**Danio rerio dpysl2a (Dihydropyrimidinase-related protein 2)**

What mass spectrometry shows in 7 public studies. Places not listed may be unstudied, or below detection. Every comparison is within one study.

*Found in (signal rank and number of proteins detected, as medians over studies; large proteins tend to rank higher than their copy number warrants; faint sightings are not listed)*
- larva: no. 130 of 6000 (1 study)
- telencephalon: no. 87 of 700 (1 study)
- tectum and habenula: no. 93 of 720 (1 study)
- eye: no. 180 of 1700 (2 studies, 170 to 190)
- medulla oblongata: no. 160 of 580 (1 study)
- embryo: no. 1500 of 7700 (1 study)
- larval trunk: no. 2400 of 5700 (1 study)

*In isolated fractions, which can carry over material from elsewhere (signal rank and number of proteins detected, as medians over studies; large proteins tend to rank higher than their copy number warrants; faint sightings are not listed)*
- retina photoreceptors, outer segments: no. 38 of 1000 (1 study)
- brain, myelin: no. 130 of 480 (1 study)